Protein content of human HEK293 whole-cell lysate [1-220 of 880]

HEK293 is a widely used human embryonic kidney-derived cell line. Here the whole-cell lysate serves as the unfractionated reference for a subcellular fractionation that separates cytosol, a crude membrane fraction and an enriched plasma membrane fraction. The aim of the fractionation is to concentrate cell-surface proteins for proteomic analysis.

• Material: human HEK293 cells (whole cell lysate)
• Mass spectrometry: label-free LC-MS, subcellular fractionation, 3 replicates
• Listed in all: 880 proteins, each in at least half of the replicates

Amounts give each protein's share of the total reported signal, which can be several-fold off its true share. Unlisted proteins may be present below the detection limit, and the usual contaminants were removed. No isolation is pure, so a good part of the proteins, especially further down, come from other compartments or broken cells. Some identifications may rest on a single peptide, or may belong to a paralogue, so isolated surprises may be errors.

| Gene | Amount (ppm) |
| --- | --- |
| HSPA1B | 42000 |
| ENO1 | 21000 |
| H4C1 | 20000 |
| CKB | 19000 |
| TPI1 | 19000 |
| GAPDH | 18000 |
| PPIA | 18000 |
| HSPA8 | 17000 |
| EEF2 | 17000 |
| HNRNPA2B1 | 16000 |
| YWHAE | 15000 |
| MDH2 | 14000 |
| EEF1A1 | 14000 |
| HSPD1 | 14000 |
| HNRNPK | 12000 |
| VIM | 12000 |
| PTBP1 | 11000 |
| PFN1 | 11000 |
| LDHB | 8700 |
| XRCC6 | 8600 |
| HNRNPU | 7900 |
| YWHAZ | 7800 |
| CCT2 | 7500 |
| HDLBP | 7400 |
| RPS5 | 7000 |
| ATP5F1B | 6900 |
| PRKDC | 6700 |
| RPLP1 | 6600 |
| VCP | 6600 |
| HSP90AB1 | 6600 |
| NPM1 | 5900 |
| HNRNPA1 | 5600 |
| PRDX2 | 5600 |
| UBA1 | 5500 |
| PPP2R1A | 5200 |
| FASN | 5200 |
| PHGDH | 5200 |
| DHX9 | 4800 |
| TCP1 | 4700 |
| HNRNPM | 4700 |
| CCT7 | 4600 |
| RPS7 | 4600 |
| DYNC1H1 | 4500 |
| KPNB1 | 4500 |
| YWHAH | 4500 |
| A0A0A0MTS2 | 4400 |
| TAGLN2 | 4100 |
| DDX3X | 4000 |
| PGK1 | 4000 |
| RPS16 | 4000 |
| TKT | 3800 |
| FLNA | 3800 |
| RPL3 | 3700 |
| RPS8 | 3700 |
| NME1-NME2 | 3600 |
| PKM | 3500 |
| YWHAQ | 3500 |
| MYH9 | 3500 |
| RPS13 | 3300 |
| LDHA | 3300 |
| HNRNPL | 3200 |
| SHMT2 | 3200 |
| PARP1 | 3200 |
| ARHGDIA | 3200 |
| RPS10 | 3100 |
| HSPA9 | 3100 |
| XRCC5 | 3000 |
| RPL14 | 3000 |
| EIF5A | 3000 |
| P4HB | 3000 |
| CCT5 | 3000 |
| RAN | 2900 |
| PARK7 | 2900 |
| GDI2 | 2900 |
| LMNA | 2800 |
| ALDOA | 2800 |
| LMNB1 | 2800 |
| CCT4 | 2800 |
| ATP5F1A | 2800 |
| NCL | 2700 |
| KHSRP | 2700 |
| PDIA6 | 2700 |
| CLTC | 2700 |
| RPL6 | 2700 |
| PA2G4 | 2700 |
| PHB2 | 2700 |
| YWHAG | 2600 |
| EPRS1 | 2600 |
| A0A024R4M0 | 2500 |
| RPS2 | 2500 |
| HSP90B1 | 2500 |
| SSB | 2500 |
| NPEPPS | 2400 |
| ILF3 | 2400 |
| MATR3 | 2400 |
| RACK1 | 2300 |
| CALR | 2300 |
| PSMA2 | 2300 |
| MTHFD1 | 2200 |
| RPSA | 2200 |
| SNRPD1 | 2200 |
| SF3B1 | 2100 |
| PSMA4 | 2100 |
| CAND1 | 2100 |
| ECHS1 | 2100 |
| SUMO2 | 2100 |
| SFPQ | 2100 |
| MYH10 | 2100 |
| RUVBL1 | 2100 |
| TUFM | 2000 |
| GCN1 | 2000 |
| RPS17 | 2000 |
| ETFA | 2000 |
| RPS24 | 2000 |
| PCBP1 | 1900 |
| C1QBP | 1900 |
| RPL23 | 1900 |
| ACLY | 1900 |
| MDH1 | 1900 |
| TLN1 | 1800 |
| CCT6A | 1800 |
| ACTN4 | 1800 |
| PRDX6 | 1800 |
| PGAM1 | 1800 |
| HNRNPH3 | 1700 |
| SAE1 | 1700 |
| PRMT1 | 1700 |
| EFTUD2 | 1700 |
| ANXA5 | 1700 |
| HACD3 | 1700 |
| RPS4X | 1600 |
| PAICS | 1600 |
| CAD | 1600 |
| GANAB | 1600 |
| SNRPA1 | 1600 |
| NASP | 1600 |
| DDX1 | 1600 |
| ST13 | 1500 |
| GARS1 | 1500 |
| SLC25A6 | 1500 |
| DDX21 | 1400 |
| ACO2 | 1400 |
| ILF2 | 1400 |
| RPL17 | 1400 |
| STOML2 | 1400 |
| RPS3 | 1400 |
| FBL | 1400 |
| SOD1 | 1400 |
| J3KN10 | 1400 |
| CAPZB | 1400 |
| AARS1 | 1400 |
| ATIC | 1400 |
| UBE2D3 | 1400 |
| CCT8 | 1300 |
| CDC42 | 1300 |
| RANBP1 | 1300 |
| DDB1 | 1300 |
| CA2 | 1300 |
| PGD | 1300 |
| HNRNPH1 | 1300 |
| HSP90AA1 | 1300 |
| EIF2S3 | 1300 |
| HNRNPR | 1300 |
| CSE1L | 1300 |
| SNRPD2 | 1300 |
| COX7A2 | 1300 |
| PFAS | 1200 |
| SND1 | 1200 |
| SNRNP200 | 1200 |
| EIF4A3 | 1200 |
| RPS28 | 1200 |
| HSPA4 | 1200 |
| XPO1 | 1200 |
| KPNA2 | 1200 |
| RPS11 | 1200 |
| RPS27A | 1200 |
| VCL | 1200 |
| SRSF7 | 1100 |
| RPS29 | 1100 |
| LRPPRC | 1100 |
| TRIM28 | 1100 |
| MYL6 | 1100 |
| PLS3 | 1100 |
| EIF3A | 1100 |
| EEF1B2 | 1100 |
| DDX39B | 1100 |
| MCM3 | 1100 |
| IQGAP1 | 1100 |
| RPL5 | 1100 |
| HNRNPD | 1100 |
| PPA1 | 1100 |
| DDT | 1100 |
| NONO | 1100 |
| PDIA3 | 1100 |
| EZR | 1100 |
| DRG1 | 1000 |
| RPL30 | 1000 |
| NOP56 | 1000 |
| EEF1G | 1000 |
| SFXN1 | 1000 |
| PRPF19 | 1000 |
| PSAT1 | 1000 |
| KRT8 | 1000 |
| HMGB1 | 980 |
| HNRNPDL | 980 |
| RPA1 | 980 |
| RPLP0 | 980 |
| SLC25A5 | 970 |
| APEX1 | 970 |
| RPN2 | 960 |
| HUWE1 | 960 |
| IPO9 | 960 |
| PEBP1 | 950 |
| RPL15 | 940 |
| SRP9 | 930 |
| ETF1 | 920 |
| ETFB | 920 |
| IMPDH2 | 910 |
| DDOST | 900 |
| PRDX1 | 890 |

Glycolytic enzymes such as alpha-enolase, triosephosphate isomerase and GAPDH lead the list, alongside HSP70-family chaperones, translation elongation factors and hnRNPs. Brain-type creatine kinase ranks near the top, as is typical for this cell line.